Title: CTHT_0013550 (Uncharacterized protein) in Chaetomium thermophilum [G0S1G8]

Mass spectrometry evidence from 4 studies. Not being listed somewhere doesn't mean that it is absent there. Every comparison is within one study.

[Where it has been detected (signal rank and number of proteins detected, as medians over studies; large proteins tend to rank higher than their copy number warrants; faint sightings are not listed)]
- cultured cells	no. 1000 of 5000 (1 study)
- mycelium	no. 930 of 3700 (1 study)

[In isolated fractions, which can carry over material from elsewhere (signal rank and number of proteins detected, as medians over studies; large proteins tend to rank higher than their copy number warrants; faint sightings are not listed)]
- cultured cells, high-molecular-weight SEC fractions	no. 350 of 3000 (1 study)

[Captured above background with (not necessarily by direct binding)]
- SND3-TwinStrep/CCDC47-FLAG pull-down vs wild-type control pull-down [anti-FLAG pull-downs from Chaetomium thermophilum membranes]: quantified only in SND3/CCDC47 IP (n=4)
- SND3-TwinStrep/CCDC47-FLAG pull-down vs wild-type control pull-down, both in the ribosome-pellet fraction [ribosome-pellet fraction of anti-FLAG pull-downs from Chaetomium thermophilum membranes]: quantified only in SND3/CCDC47 pellet (n=4)